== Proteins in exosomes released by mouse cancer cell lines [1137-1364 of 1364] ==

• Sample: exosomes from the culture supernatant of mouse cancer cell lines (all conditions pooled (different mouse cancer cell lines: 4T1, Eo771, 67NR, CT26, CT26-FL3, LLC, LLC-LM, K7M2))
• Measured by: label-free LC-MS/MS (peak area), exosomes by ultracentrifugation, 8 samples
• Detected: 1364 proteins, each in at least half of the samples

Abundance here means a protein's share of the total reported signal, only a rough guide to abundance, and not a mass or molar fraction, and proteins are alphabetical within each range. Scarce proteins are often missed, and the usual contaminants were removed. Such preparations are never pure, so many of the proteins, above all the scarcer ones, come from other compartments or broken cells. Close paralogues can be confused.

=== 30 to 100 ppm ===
Symbol	Protein	Usual location
Aida	Axin interactor, dorsalization-associated protein	
Asl	Argininosuccinate lyase	
Atp6v1b2	V-type proton ATPase subunit B, brain isoform	apical cell membrane and melanosome
Atp6v1e1	V-type proton ATPase subunit E 1	apical cell membrane and cytoplasmic vesicle
Bmp1	Bone morphogenetic protein 1	Golgi and secreted
Cab39	Calcium-binding protein 39	cytoplasm
Camk2d	Calcium/calmodulin-dependent protein kinase type II subunit delta	
Carm1	Histone-arginine methyltransferase CARM1	nucleus and cytoplasm
Cask	Peripheral plasma membrane protein CASK	nucleus and cytoplasm
Cavin1	Caveolae-associated protein 1	membrane and caveola
Cd2ap	CD2-associated protein	cytoplasm and cytoskeleton
Clu	Clusterin	secreted and nucleus
Cpe	Carboxypeptidase E	cytoplasmic vesicle and secretory vesicle
Cr1l	Complement component receptor 1-like protein	membrane
Csnk1a1	Casein kinase I isoform alpha	
Dag1	Dystroglycan 1	secreted and extracellular space
Ddr2	Discoidin domain-containing receptor 2	cell membrane
Dusp9	Dual specificity protein phosphatase	
Ecpas	Proteasome adapter and scaffold protein ECM29	endoplasmic reticulum and endosome
Eif4g1	Eukaryotic translation initiation factor 4 gamma 1	
Eng	Endoglin	
Erbin	Erbin	cell junction and hemidesmosome
Farsa	Phenylalanine--tRNA ligase alpha subunit	
Galnt2	Polypeptide N-acetylgalactosaminyltransferase 2	Golgi and secreted
Gipc1	PDZ domain-containing protein GIPC1	cytoplasm and membrane
Glg1	Golgi apparatus protein 1	
Gmppa	Mannose-1-phosphate guanylyltransferase regulatory subunit alpha	cytoplasm
Grk6	G protein-coupled receptor kinase	
Hars1	Histidine--tRNA ligase, cytoplasmic	cytoplasm
Hnrnpl	Heterogeneous nuclear ribonucleoprotein L	
Itch	E3 ubiquitin-protein ligase Itchy	cell membrane and cytoplasm
Lims2	LIM and senescent cell antigen-like-containing domain protein 2	cell junction and focal adhesion
Ly75	Lymphocyte antigen 75	
Mapk14	Mitogen-activated protein kinase 14	cytoplasm and nucleus
Mat2b	Methionine adenosyltransferase 2 subunit beta	
Mvb12b	Multivesicular body subunit 12B	endosome and late endosome membrane
Nmt2	Glycylpeptide N-tetradecanoyltransferase	
Nudc	Nuclear migration protein nudC	cytoplasm and cytoskeleton
P4ha1	Prolyl 4-hydroxylase subunit alpha-1	endoplasmic reticulum
Pah	Phenylalanine-4-hydroxylase	
Pef1	Peflin	cytoplasm and endoplasmic reticulum
Plcb3	1-phosphatidylinositol 4,5-bisphosphate phosphodiesterase beta-3	cytoplasm and membrane
Plcd3	1-phosphatidylinositol 4,5-bisphosphate phosphodiesterase delta-3	membrane and cytoplasm
Plec	Plectin	cytoplasm and cytoskeleton
Ppp2r5d	Protein Ppp2r5d	
Psma2	Proteasome subunit alpha type-2	cytoplasm and nucleus
Psmb2	Proteasome subunit beta type-2	cytoplasm and nucleus
Psmb5	Proteasome subunit beta type-5	cytoplasm and nucleus
Psme1	Proteasome activator complex subunit 1	
Rbm3	RNA-binding protein 3	nucleus and cytoplasm
Rell1	RELT-like protein 1	cell membrane
Reln	Reelin	secreted and extracellular space
Rpn1	Dolichyl-diphosphooligosaccharide--protein glycosyltransferase subunit 1	endoplasmic reticulum
RTRAF	RNA transcription, translation and transport factor protein	nucleus and cytoplasm
Scarb2	Lysosome membrane protein 2	lysosome
Sec31a	Protein transport protein Sec31A	cytoplasm and cytoplasmic vesicle
Skic8	Superkiller complex protein 8	nucleus and cytoplasm
Slc6a8	Transporter	
Snx5	Sorting nexin-5	endosome and early endosome
Ssb	Lupus La protein homolog	nucleus
Stam	Signal transducing adapter molecule 1	
Timp3	Metalloproteinase inhibitor 3	secreted and extracellular space
Tollip	Toll-interacting protein	cytoplasm and endosome
Tom1l2	TOM1-like protein 2	
Tsn	Translin	cytoplasm and nucleus
Ttll12	Tubulin--tyrosine ligase-like protein 12	cytoplasm and midbody
Twf1	Twinfilin-1	cytoplasm and cytoskeleton
U2af1	Splicing factor U2AF 35 kDa subunit	nucleus
Uba6	Ubiquitin-like modifier-activating enzyme 6	
Uchl3	Ubiquitin carboxyl-terminal hydrolase isozyme L3	cytoplasm
Upf1	Regulator of nonsense transcripts 1	cytoplasm and p-body
Uroc1	Urocanate hydratase	
Urod	Uroporphyrinogen decarboxylase	cytoplasm and cytosol
Vdac2	Voltage-dependent anion-selective channel protein 2	
Wwp2	NEDD4-like E3 ubiquitin-protein ligase WWP2	nucleus
Ykt6	Synaptobrevin homolog YKT6	cytoplasm and cytosol

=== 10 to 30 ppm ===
Gene	Protein name	Usual location
Abcf1	ATP-binding cassette sub-family F member 1	cytoplasm and nucleus
Abcf2	ATP-binding cassette sub-family F member 2	
Akt1	RAC-alpha serine/threonine-protein kinase	cytoplasm and nucleus
Aldh2	Aldehyde dehydrogenase, mitochondrial	mitochondrion
Antxr2	Anthrax toxin receptor 2	membrane
Ap1g1	AP-1 complex subunit gamma-1	Golgi and cytoplasmic vesicle
Arcn1	Coatomer subunit delta	cytoplasm and Golgi
Arhgap1	Rho GTPase-activating protein 1	cytoplasm
Arhgef7	Rho guanine nucleotide exchange factor 7	
Arl1	ADP-ribosylation factor-like protein 1	Golgi and membrane
Atl2	Atlastin-2	endoplasmic reticulum
Atl3	Atlastin-3	
Atxn10	Ataxin-10	cytoplasm and perinuclear region
Axl	Axl protein	
Bcat1	Branched-chain-amino-acid aminotransferase, cytosolic	cytoplasm
Blmh	Bleomycin hydrolase	cytoplasm and cytoplasmic granule
C1qbp	Complement component 1 Q subcomponent-binding protein, mitochondrial	
Cbr3	Carbonyl reductase [NADPH] 3	cytoplasm
Ccm2	Cerebral cavernous malformations protein 2 homolog	cytoplasm
Ckap4	Cytoskeleton-associated protein 4	endoplasmic reticulum and cell membrane
Clstn1	Calsyntenin-1	postsynaptic cell membrane and endoplasmic reticulum
Cmpk1	UMP-CMP kinase	nucleus and cytoplasm
Copb2	Coatomer subunit beta'	cytoplasm and cytosol
Cops4	COP9 signalosome complex subunit 4	cytoplasm and nucleus
Cpd	Carboxypeptidase D	cell membrane
Cpne8	Copine-8	
Crip2	Cysteine-rich protein 2	
Cul4a	Cullin-4A	
Cul4b	Cullin-4B	
Daam1	Disheveled-associated activator of morphogenesis 1	cytoplasm and cytoskeleton
Dctn1	Dynactin subunit 1	
Dctn2	Dynactin subunit 2	cytoplasm and cytoskeleton
Ddx6	Probable ATP-dependent RNA helicase DDX6	cytoplasm and p-body
Dera	Deoxyribose-phosphate aldolase	cytoplasm and cytoplasmic granule
Dhrs11	Dehydrogenase/reductase SDR family member 11	secreted
Dock7	Dedicator of cytokinesis protein 7	
Egfr	Epidermal growth factor receptor	cell membrane and endoplasmic reticulum
Eif3d	Eukaryotic translation initiation factor 3 subunit D	cytoplasm
Eif3e	Eukaryotic translation initiation factor 3 subunit E	cytoplasm and nucleus
Eif4g3	Eukaryotic translation initiation factor 4 gamma 3	
Elp1	Elongator complex protein 1	cytoplasm and nucleus
Erp44	Endoplasmic reticulum resident protein 44	endoplasmic reticulum
Eva1b	Protein eva-1 homolog B	membrane
Exoc1	Exocyst complex component 1	
Exoc4	Exocyst complex component 4	midbody and midbody ring
F8	Coagulation factor VIII	
Fat4	Protocadherin Fat 4	membrane
Fbp2	Fructose-1,6-bisphosphatase isozyme 2	cell junction and cytoplasm
Fh	Fumarate hydratase, mitochondrial	mitochondrion and cytoplasm
Fzd2	Frizzled-2	membrane and cell membrane
Fzd7	Frizzled-7	cell membrane and endosome membrane
G3bp1	Ras GTPase-activating protein-binding protein 1	cytoplasm and cytosol
Gabarapl2	Gamma-aminobutyric acid receptor-associated protein-like 2	cytoplasmic vesicle and autophagosome
Gnpnat1	Glucosamine 6-phosphate N-acetyltransferase	Golgi and endosome membrane
Gsr	Glutathione reductase, mitochondrial	mitochondrion and cytoplasm
H2-Ke2	Protein H2-Ke2	
Hectd1	E3 ubiquitin-protein ligase HECTD1	
Hgs	Hepatocyte growth factor-regulated tyrosine kinase substrate	cytoplasm and early endosome membrane
Hnrnpm	Heterogeneous nuclear ribonucleoprotein M	nucleus
Hsd17b12	Very-long-chain 3-oxoacyl-CoA reductase	endoplasmic reticulum
Huwe1	E3 ubiquitin-protein ligase HUWE1	cytoplasm and nucleus
Ide	Insulin-degrading enzyme	
Igf2r	Cation-independent mannose-6-phosphate receptor	Golgi and endosome membrane
Il1rap	Interleukin-1 receptor accessory protein	cell membrane and secreted
Insr	Insulin receptor	cell membrane and recycling endosome membrane
Jak1	Tyrosine-protein kinase	
Lypla2	Acyl-protein thioesterase 2	cytoplasm
Metap1	Methionine aminopeptidase 1	cytoplasm
Mitd1	MIT domain-containing protein 1	late endosome membrane and midbody
Mmp14	Matrix metalloproteinase-14	cell membrane and melanosome
Mms19	MMS19 nucleotide excision repair protein homolog	nucleus and cytoplasm
Mov10	Putative helicase MOV-10	
Myo10	Unconventional myosin-X	cytoplasm and cytosol
Myo1e	Unconventional myosin-Ie	cytoplasm and cell junction
Ndrg1	Protein NDRG1	cytoplasm and cytosol
Nedd8	Ubiquitin-like protein NEDD8	nucleus
Nono	Non-POU domain-containing octamer-binding protein	nucleus and nucleolus
Nqo2	Ribosyldihydronicotinamide dehydrogenase [quinone]	cytoplasm
Nsfl1c	NSFL1 cofactor p47	nucleus and Golgi
Nt5c2	Cytosolic purine 5'-nucleotidase	
Olfml3	Olfactomedin-like protein 3	
P4ha2	Procollagen-proline, 2-oxoglutarate 4-dioxygenase (Proline 4-hydroxylase), alpha II polypeptide	
Pcmt1	Protein-L-isoaspartate(D-aspartate) O-methyltransferase	cytoplasm and cytosol
Pdlim1	PDZ and LIM domain protein 1	cytoplasm and cytoskeleton
Pea15	Astrocytic phosphoprotein PEA-15	cytoplasm
Pfdn5	Prefoldin subunit 5	nucleus
Pgm3	Phosphoacetylglucosamine mutase	
Phb1	Prohibitin 1	mitochondrion and nucleus
Pi4k2a	Phosphatidylinositol 4-kinase type 2-alpha	Golgi and membrane raft
Polr2h	DNA-directed RNA polymerases I, II, and III subunit RPABC3	nucleus and nucleolus
Postn	Periostin	Golgi and secreted
Ppp2r5c	Serine/threonine-protein phosphatase 2A 56 kDa regulatory subunit gamma isoform	nucleus and chromosome
Ppp3cb	Serine/threonine-protein phosphatase	
Prkaa1	Non-specific serine/threonine protein kinase	
Prkag1	5'-AMP-activated protein kinase subunit gamma-1	
Prkar2b	cAMP-dependent protein kinase type II-beta regulatory subunit	cytoplasm and cell membrane
Prkca	Protein kinase C	
Prpsap1	MCG6846, isoform CRA_c	
Psmb3	Proteasome subunit beta type-3	cytoplasm and nucleus
Psme2	Proteasome activator complex subunit 2	
Ptprd	Receptor-type tyrosine-protein phosphatase delta	
Ptprf	Receptor-type tyrosine-protein phosphatase F	membrane
Pxdn	Peroxidasin homolog	secreted and extracellular space
Rangap1	Ran GTPase-activating protein 1	cytoplasm and nucleus
Rasa1	Protein Rasa1	
Rnf213	E3 ubiquitin-protein ligase RNF213	
RO60	RNA-binding protein Ro60	cytoplasm
Rpn2	Dolichyl-diphosphooligosaccharide--protein glycosyltransferase subunit 2	endoplasmic reticulum
Rragc	Ras-related GTP-binding protein C	cytoplasm and nucleus
Sec23a	Protein transport protein Sec23A	
Sec23b	Protein transport protein Sec23B	cytoplasmic vesicle and copii-coated vesicle membrane
Shc1	SHC-transforming protein 1	cytoplasm and cell junction
Slc12a4	Solute carrier family 12 member 4	cell membrane
Slc12a7	Solute carrier family 12 member 7	cell membrane
Slk	STE20-like serine/threonine-protein kinase	cytoplasm
Smad3	Mothers against decapentaplegic homolog 3	cytoplasm and nucleus
Stam2	Signal transducing adapter molecule 2	cytoplasm and early endosome membrane
Stk10	Serine/threonine-protein kinase 10	cell membrane
Ston1	Stonin-1	cytoplasm and membrane
Stx7	Syntaxin 7	
Sypl	Protein Sypl	
Sypl1	Synaptophysin-like protein 1	cytoplasmic vesicle membrane and melanosome
Taok1	Serine/threonine-protein kinase TAO1	cytoplasm
Tmem176b	Transmembrane protein 176B	nucleus
Trim47	E3 ubiquitin-protein ligase TRIM47	cytoplasm and nucleus
Trip13	Pachytene checkpoint protein 2 homolog	
Uggt1	UDP-glucose:glycoprotein glucosyltransferase 1	endoplasmic reticulum
Usp15	Ubiquitin carboxyl-terminal hydrolase 15	cytoplasm and nucleus
Usp46	Ubiquitin carboxyl-terminal hydrolase 46	
Usp6nl	USP6 N-terminal-like protein	Golgi and cytoplasmic vesicle
Usp9y	Ubiquitin carboxyl-terminal hydrolase 9Y	
Utrn	Protein Utrn	
Vps26a	Vacuolar protein sorting-associated protein 26A	cytoplasm and endosome membrane
Vps26b	Vacuolar protein sorting-associated protein 26B	cytoplasm and membrane
Xpo7	Exportin-7	cytoplasm and nucleus
Yars1	Tyrosine--tRNA ligase, cytoplasmic	cytoplasm and nucleus
Zdhhc5	Palmitoyltransferase ZDHHC5	cell membrane
Zyx	Zyxin	cytoplasm and cytoskeleton

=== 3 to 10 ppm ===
Gene	Description	Usual location
Cars1	Cysteine--tRNA ligase, cytoplasmic	cytoplasm
Cops7a	COP9 signalosome complex subunit 7a	cytoplasm and nucleus
Cul1	Cullin-1	
Dpy30	Protein dpy-30 homolog	nucleus and Golgi
Eif4g2	Eukaryotic translation initiation factor 4 gamma 2	
Myo5a	Unconventional myosin-Va	
Ppp6r3	Serine/threonine-protein phosphatase 6 regulatory subunit 3	cytoplasm and nucleus
Prpf8	Pre-mRNA-processing-splicing factor 8	nucleus
Sdha	Succinate dehydrogenase [ubiquinone] flavoprotein subunit, mitochondrial	mitochondrion
Slc20a1	Sodium-dependent phosphate transporter 1	cell membrane
Srp72	Protein Srp72	
Tnpo3	Transportin-3	nucleus and cytoplasm
Vamp7	Vesicle-associated membrane protein 7	cytoplasmic vesicle and secretory vesicle membrane

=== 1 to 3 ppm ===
Symbol	Protein name
Sec24b	Protein Sec24b